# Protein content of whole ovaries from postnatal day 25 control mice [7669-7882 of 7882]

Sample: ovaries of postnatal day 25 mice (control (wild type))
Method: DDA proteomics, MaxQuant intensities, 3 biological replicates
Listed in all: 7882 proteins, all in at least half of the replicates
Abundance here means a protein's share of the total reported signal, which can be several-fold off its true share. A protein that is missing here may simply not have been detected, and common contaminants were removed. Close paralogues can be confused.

Amyloid beta A4 precursor protein-binding family B member 1-interacting protein (Apbb1ip): 3.5 ppm; C-Jun-amino-terminal kinase-interacting protein 3 (Mapk8ip3): 3.4 ppm; Interleukin-17 receptor D (Il17rd): 3.4 ppm; BLOC-2 complex member HPS3 (Hps3): 3.4 ppm; Major urinary protein 2 (Mup2): 3.4 ppm, seen in 2 of 3; Cyclin-dependent kinase 2-interacting protein (Cinp): 3.4 ppm, seen in 2 of 3; Mitochondrial mRNA pseudouridine synthase Rpusd3 (Rpusd3): 3.4 ppm; IQ domain-containing protein E (Iqce): 3.4 ppm; Rho GTPase-activating protein 7 (Dlc1): 3.4 ppm, seen in 2 of 3; Phosphatidylinositol 3,4,5-trisphosphate 5-phosphatase 1 (Inpp5d): 3.3 ppm; Phosphatidylinositol-3-phosphate phosphatase MTMR7 (Mtmr7): 3.3 ppm, seen in 2 of 3; Myocilin (Myoc): 3.3 ppm.
Kazrin (Kazn): 3.3 ppm; Glutamate receptor ionotropic, kainate 3 (Grik3): 3.3 ppm; Zinc finger protein 746 (Znf746): 3.3 ppm; E3 ubiquitin-protein ligase NRDP1 (Rnf41): 3.3 ppm; Copine-8 (Cpne8): 3.3 ppm, seen in 2 of 3; Sodium-dependent phosphate transporter 2 (Slc20a2): 3.3 ppm; Protein phosphatase 1 regulatory subunit 1B (Ppp1r1b): 3.3 ppm, seen in 2 of 3; Receptor activity-modifying protein 2 (Ramp2): 3.3 ppm; E3 ubiquitin-protein ligase RNF130 (Rnf130): 3.3 ppm, seen in 2 of 3; Ethanolamine kinase 2 (Etnk2): 3.3 ppm; Neuronal calcium sensor 1 (Ncs1): 3.3 ppm; BTB/POZ domain-containing protein KCTD20 (Kctd20): 3.3 ppm.
DNA polymerase iota (Poli): 3.2 ppm; Guanine nucleotide-binding protein subunit beta-like protein 1 (Gnb1l): 3.2 ppm, seen in 2 of 3; Cadherin-6 (Cdh6): 3.2 ppm; Breast cancer metastasis-suppressor 1 homolog (Brms1): 3.2 ppm; AN1-type zinc finger protein 3 (Zfand3): 3.2 ppm; Prostate tumor-overexpressed gene 1 protein homolog (Ptov1): 3.2 ppm, seen in 2 of 3; GTPase IMAP family member 9 (Gimap9): 3.2 ppm, seen in 2 of 3; Diacylglycerol lipase-alpha (Dagla): 3.2 ppm, seen in 2 of 3; RWD domain-containing protein 2B (Rwdd2b): 3.2 ppm, seen in 2 of 3; Importin subunit alpha-8 (Kpna7): 3.2 ppm; Poly(rC)-binding protein 4 (Pcbp4): 3.2 ppm, seen in 2 of 3; Transcription factor EB (Tfeb): 3.1 ppm, seen in 2 of 3.
Activin receptor type-1 (Acvr1): 3.1 ppm; Transcription factor Jun (Jun): 3.1 ppm, seen in 2 of 3; Glutathione S-transferase C-terminal domain-containing protein (Gstcd): 3.1 ppm; Mitochondrial thiamine pyrophosphate carrier (Slc25a19): 3.1 ppm, seen in 2 of 3; Tyrosine-protein phosphatase non-receptor type 18 (Ptpn18): 3.1 ppm; Twinkle mtDNA helicase (Twnk): 3.1 ppm; Vezatin (Vezt): 3.1 ppm, seen in 2 of 3; Kinesin-like protein KIF16B (Kif16b): 3.1 ppm; E3 ubiquitin-protein ligase RNF10 (Rnf10): 3 ppm; E3 ubiquitin-protein ligase pellino homolog 1 (Peli1): 3 ppm; Kelch domain-containing protein 8B (Klhdc8b): 3 ppm, seen in 2 of 3; Methionine--tRNA ligase, mitochondrial (Mars2): 3 ppm.
GPN-loop GTPase 2 (Gpn2): 3 ppm; Cyclin-T2 (Ccnt2): 3 ppm; Protein NYNRIN (Nynrin): 3 ppm, seen in 2 of 3; Transcription factor Dp-2 (Tfdp2): 3 ppm; G protein-coupled receptor kinase 5 (Grk5): 3 ppm, seen in 2 of 3; Sulfate transporter (Slc26a2): 3 ppm, seen in 2 of 3; Retinoic acid-induced protein 2 (Rai2): 3 ppm, seen in 2 of 3; Furin (Furin): 3 ppm, seen in 2 of 3; INO80 complex subunit B (Ino80b): 3 ppm, seen in 2 of 3; E3 ubiquitin-protein ligase RNF135 (Rnf135): 2.9 ppm, seen in 2 of 3; Protein FAM241B (Fam241b): 2.9 ppm, seen in 2 of 3; Tissue factor pathway inhibitor (Tfpi): 2.9 ppm, seen in 2 of 3.
E3 ubiquitin-protein ligase Topors (Topors): 2.9 ppm, seen in 2 of 3; Interleukin-3 receptor subunit alpha (Il3ra): 2.9 ppm, seen in 2 of 3; Monocarboxylate transporter 8 (Slc16a2): 2.9 ppm, seen in 2 of 3; Zinc phosphodiesterase ELAC protein 1 (Elac1): 2.9 ppm, seen in 2 of 3; Mitogen-activated protein kinase-binding protein 1 (Mapkbp1): 2.9 ppm; Solute carrier family 2, facilitated glucose transporter member 3 (Slc2a3): 2.9 ppm; Glycoprotein endo-alpha-1,2-mannosidase (Manea): 2.9 ppm; CD180 antigen (Cd180): 2.9 ppm; Alpha-amylase 1 (Amy1): 2.9 ppm; Apoptosis-enhancing nuclease (Aen): 2.9 ppm; Protein lin-9 homolog (Lin9): 2.9 ppm; U2 small nuclear ribonucleoprotein auxiliary factor 35 kDa subunit-related protein 2-like (Zrsr2-ps1): 2.9 ppm.
FAST kinase domain-containing protein 1, mitochondrial (Fastkd1): 2.9 ppm; Circadian locomoter output cycles protein kaput (Clock): 2.9 ppm; MAP/microtubule affinity-regulating kinase 3 (Mark3): 2.9 ppm; Homeobox protein Mohawk (Mkx): 2.9 ppm; Atrial natriuretic peptide receptor 3 (Npr3): 2.9 ppm, seen in 2 of 3; RING finger and SPRY domain-containing protein 1 (Rspry1): 2.8 ppm; Folliculin (Flcn): 2.8 ppm, seen in 2 of 3; DNA helicase MCM9 (Mcm9): 2.8 ppm; WD repeat- and FYVE domain-containing protein 4 (Wdfy4): 2.8 ppm; Helicase-like transcription factor (Hltf): 2.8 ppm; Phosphorylase b kinase regulatory subunit alpha, skeletal muscle isoform (Phka1): 2.8 ppm; Protein phosphatase Slingshot homolog 1 (Ssh1): 2.8 ppm.
Transcription termination factor 2, mitochondrial (Mterf2): 2.8 ppm, seen in 2 of 3; Fanconi anemia group D2 protein homolog (Fancd2): 2.8 ppm, seen in 2 of 3; Galectin-2 (Lgals2): 2.8 ppm; SLIT-ROBO Rho GTPase-activating protein 3 (Srgap3): 2.8 ppm, seen in 2 of 3; Serine/threonine-protein kinase ULK3 (Ulk3): 2.7 ppm; Vasculin-like protein 1 (Gpbp1l1): 2.7 ppm; Ubiquitin thioesterase OTU1 (Yod1): 2.7 ppm; E3 ubiquitin-protein ligase RNF146 (Rnf146): 2.7 ppm; DNA repair protein RAD51 homolog 2 (Rad51b): 2.7 ppm; Protein MMS22-like (Mms22l): 2.7 ppm; Lutropin-choriogonadotropic hormone receptor (Lhcgr): 2.7 ppm; Aldehyde oxidase 1 (Aox1): 2.7 ppm.
Protein MTSS 1 (Mtss1): 2.7 ppm; snRNA-activating protein complex subunit 2 (Snapc2): 2.7 ppm; T-box transcription factor TBX3 (Tbx3): 2.6 ppm, seen in 2 of 3; Mitoferrin-2 (Slc25a28): 2.6 ppm, seen in 2 of 3; LLGL scribble cell polarity complex component 2 (Llgl2): 2.6 ppm; KICSTOR complex protein SZT2 (Szt2): 2.6 ppm; Centromere protein C (Cenpc): 2.6 ppm; Histone acetyltransferase KAT6B (Kat6b): 2.6 ppm; Transcription factor RelB (Relb): 2.6 ppm; MAP kinase-interacting serine/threonine-protein kinase 1 (Mknk1): 2.6 ppm, seen in 2 of 3; Putative RNA polymerase II subunit B1 CTD phosphatase Rpap2 (Rpap2): 2.6 ppm; DmX-like protein 2 (Dmxl2): 2.6 ppm, seen in 2 of 3.
Protein PAXX (Paxx): 2.6 ppm; Transcription factor IIIB 90 kDa subunit (Brf1): 2.6 ppm; Thyroid hormone-inducible hepatic protein (Thrsp): 2.5 ppm, seen in 2 of 3; Ephrin type-B receptor 3 (Ephb3): 2.5 ppm; Serine/threonine-protein kinase MRCK gamma (Cdc42bpg): 2.5 ppm; Probable ATP-dependent RNA helicase DHX34 (Dhx34): 2.5 ppm; Ras association domain-containing protein 5 (Rassf5): 2.5 ppm; Palmitoyltransferase ZDHHC8 (Zdhhc8): 2.5 ppm, seen in 2 of 3; Nitric oxide synthase 3 (Nos3): 2.5 ppm, seen in 2 of 3; Probable peptidyl-tRNA hydrolase (Ptrh1): 2.5 ppm; Embryonal Fyn-associated substrate (Efs): 2.5 ppm; Bone morphogenetic protein 15 (Bmp15): 2.5 ppm.
Friend virus susceptibility protein 1 (Fv1): 2.5 ppm, seen in 2 of 3; Protein-tyrosine kinase 2-beta (Ptk2b): 2.4 ppm; Aly/REF export factor 2 (Alyref2): 2.4 ppm, seen in 2 of 3; Arginase-1 (Arg1): 2.4 ppm, seen in 2 of 3; Endoplasmic reticulum membrane sensor NFE2L1 (Nfe2l1): 2.4 ppm; Dickkopf-related protein 3 (Dkk3): 2.4 ppm; ATP-dependent DNA helicase DDX11 (Ddx11): 2.4 ppm, seen in 2 of 3; Endonuclease 8-like 2 (Neil2): 2.4 ppm, seen in 2 of 3; SKA complex subunit 1 (Ska1): 2.4 ppm, seen in 2 of 3; Protein Smaug homolog 1 (Samd4a): 2.4 ppm; Kynurenine formamidase (Afmid): 2.4 ppm, seen in 2 of 3; Polypeptide N-acetylgalactosaminyltransferase 4 (Galnt4): 2.3 ppm.
GEM-interacting protein (Gmip): 2.3 ppm, seen in 2 of 3; Vacuolar fusion protein MON1 homolog B (Mon1b): 2.3 ppm; Rho GTPase-activating protein 45 (Arhgap45): 2.3 ppm, seen in 2 of 3; ProSAAS (Pcsk1n): 2.2 ppm, seen in 2 of 3; LysM and putative peptidoglycan-binding domain-containing protein 3 (Lysmd3): 2.2 ppm; Synapsin-2 (Syn2): 2.2 ppm, seen in 2 of 3; Protein FAM110B (Fam110b): 2.2 ppm; Pleckstrin homology domain-containing family G member 3 (Plekhg3): 2.2 ppm, seen in 2 of 3; Protein FAM210B, mitochondrial (Fam210b): 2.2 ppm, seen in 2 of 3; Cytidine and dCMP deaminase domain-containing protein 1 (Cdadc1): 2.2 ppm, seen in 2 of 3; ETS translocation variant 3 (Etv3): 2.1 ppm; Zinc finger CCCH domain-containing protein 8 (Zc3h8): 2.1 ppm.
Piwi-like protein 2 (Piwil2): 2.1 ppm, seen in 2 of 3; Paternally-expressed gene 3 protein (Peg3): 2.1 ppm, seen in 2 of 3; Centrosomal protein of 72 kDa (Cep72): 2.1 ppm, seen in 2 of 3; Deubiquitinase MYSM1 (Mysm1): 2.1 ppm, seen in 2 of 3; D site-binding protein (Dbp): 2.1 ppm; Tetratricopeptide repeat protein 41 (Ttc41): 2.1 ppm, seen in 2 of 3; Spindlin-2C (Spin2c): 2.1 ppm, seen in 2 of 3; Cathepsin K (Ctsk): 2.1 ppm, seen in 2 of 3; DENN domain-containing protein 2A (Dennd2a): 2.1 ppm, seen in 2 of 3; Centromere protein L (Cenpl): 2.1 ppm; Sterol regulatory element-binding protein 2 (Srebf2): 2 ppm, seen in 2 of 3; FSD1-like protein (Fsd1l): 2 ppm, seen in 2 of 3.
Melanoma-associated antigen B4 (Mageb4): 2 ppm; Transcription factor SOX-18 (Sox18): 2 ppm, seen in 2 of 3; Olfactomedin-like protein 2A (Olfml2a): 2 ppm, seen in 2 of 3; Endomucin (Emcn): 2 ppm, seen in 2 of 3; Interferon alpha/beta receptor 1 (Ifnar1): 2 ppm, seen in 2 of 3; Gamma-tubulin complex component 5 (Tubgcp5): 1.9 ppm; Dicarboxylate carrier UCP2 (Ucp2): 1.9 ppm, seen in 2 of 3; Neutral amino acid transporter A (Slc1a4): 1.9 ppm, seen in 2 of 3; Signal peptide, CUB and EGF-like domain-containing protein 1 (Scube1): 1.9 ppm, seen in 2 of 3; 1-phosphatidylinositol 4,5-bisphosphate phosphodiesterase beta-1 (Plcb1): 1.9 ppm, seen in 2 of 3; Serine/threonine-protein kinase Nek3 (Nek3): 1.9 ppm, seen in 2 of 3; E3 ubiquitin-protein ligase SH3RF1 (Sh3rf1): 1.9 ppm, seen in 2 of 3.
CD5 antigen-like (Cd5l): 1.9 ppm; Bridge-like lipid transfer protein family member 2 (Bltp2): 1.8 ppm, seen in 2 of 3; Armadillo repeat-containing protein 5 (Armc5): 1.8 ppm; Mitochondrial translation release factor in rescue (Mtrfr): 1.8 ppm, seen in 2 of 3; Protein p13 MTCP-1 (Mtcp1): 1.8 ppm; Scavenger receptor class F member 1 (Scarf1): 1.8 ppm, seen in 2 of 3; Differentially expressed in FDCP 8 (Def8): 1.8 ppm, seen in 2 of 3; Cytoplasmic dynein 2 intermediate chain 1 (Dync2i1): 1.7 ppm, seen in 2 of 3; Protein Shroom4 (Shroom4): 1.7 ppm; UPF0606 protein KIAA1549 (Kiaa1549): 1.7 ppm, seen in 2 of 3; Neuralized-like protein 4 (Neurl4): 1.7 ppm, seen in 2 of 3; Syntabulin (Sybu): 1.7 ppm, seen in 2 of 3.
Osteopontin (Spp1): 1.7 ppm, seen in 2 of 3; Uncharacterized protein C9orf85 homolog (CI085_MOUSE): 1.7 ppm, seen in 2 of 3; Oligophrenin-1 (Ophn1): 1.7 ppm; SH3 domain-binding protein 5-like (Sh3bp5l): 1.7 ppm, seen in 2 of 3; Raftlin-2 (Rftn2): 1.7 ppm, seen in 2 of 3; BCL-6 corepressor-like protein 1 (Bcorl1): 1.7 ppm, seen in 2 of 3; Phosphorylase b kinase gamma catalytic chain, liver/testis isoform (Phkg2): 1.6 ppm, seen in 2 of 3; BLOC-3 complex member HPS4 (Hps4): 1.6 ppm; Probable E3 ubiquitin-protein ligase MID2 (Mid2): 1.6 ppm, seen in 2 of 3; Rhomboid domain-containing protein 3 (Rhbdd3): 1.6 ppm; Lysine-specific demethylase 6B (Kdm6b): 1.5 ppm; Ubiquitin carboxyl-terminal hydrolase 32 (Usp32): 1.5 ppm, seen in 2 of 3.
Leucine-rich repeat transmembrane protein FLRT2 (Flrt2): 1.5 ppm, seen in 2 of 3; Peroxisome biogenesis factor 10 (Pex10): 1.5 ppm, seen in 2 of 3; Transcription factor E4F1 (E4f1): 1.5 ppm, seen in 2 of 3; Pleckstrin homology domain-containing family O member 1 (Plekho1): 1.5 ppm, seen in 2 of 3; Rotatin (Rttn): 1.5 ppm, seen in 2 of 3; Mitogen-activated protein kinase kinase kinase 6 (Map3k6): 1.5 ppm; 2'-5'-oligoadenylate synthase-like protein 1 (Oasl1): 1.5 ppm; Voltage-gated inwardly rectifying potassium channel KCNH2 (Kcnh2): 1.4 ppm; Actin filament-associated protein 1-like 1 (Afap1l1): 1.4 ppm; Telomerase protein component 1 (Tep1): 1.4 ppm, seen in 2 of 3; Polyamine-transporting ATPase 13A2 (Atp13a2): 1.3 ppm, seen in 2 of 3; Gametocyte-specific factor 1 (Gtsf1): 1.3 ppm, seen in 2 of 3.
Monocyte differentiation antigen CD14 (Cd14): 1.3 ppm, seen in 2 of 3; TRAF-interacting protein with FHA domain-containing protein A (Tifa): 1.2 ppm, seen in 2 of 3; Intraflagellar transport protein 57 homolog (Ift57): 1.1 ppm, seen in 2 of 3; Mitogen-activated protein kinase kinase kinase 1 (Map3k1): 1.1 ppm, seen in 2 of 3; Sine oculis-binding protein homolog (Sobp): 0.98 ppm, seen in 2 of 3; ETS-related transcription factor Elf-4 (Elf4): 0.93 ppm, seen in 2 of 3; DNA-binding protein inhibitor ID-1 (Id1): 0.88 ppm, seen in 2 of 3; Phospholipase D2 (Pld2): 0.79 ppm, seen in 2 of 3; GTP-binding protein 2 (Gtpbp2): 0.69 ppm, seen in 2 of 3; Nephronectin (Npnt): 0.51 ppm, seen in 2 of 3.